# Gallus gallus PX domain-containing protein (SNX11)

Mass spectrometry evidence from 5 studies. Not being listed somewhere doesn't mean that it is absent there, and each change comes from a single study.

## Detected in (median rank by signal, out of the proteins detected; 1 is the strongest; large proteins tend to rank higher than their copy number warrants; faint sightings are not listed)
midbrain | rank 2300 of 5800 (1 study)
DT40 cells | rank 2900 of 5100 (2 studies, 2600 to 3100)
liver | rank 3200 of 5300 (1 study)

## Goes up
day 15 vs day 1 of chondrogenic culture [chondrogenic micromass cultures from chicken embryonic limb bud chondroprogenitor cells]: 2.3-fold (n=3)
day 6 vs day 1 of chondrogenic culture [chondrogenic micromass cultures from chicken embryonic limb bud chondroprogenitor cells]: 1.8-fold (n=3)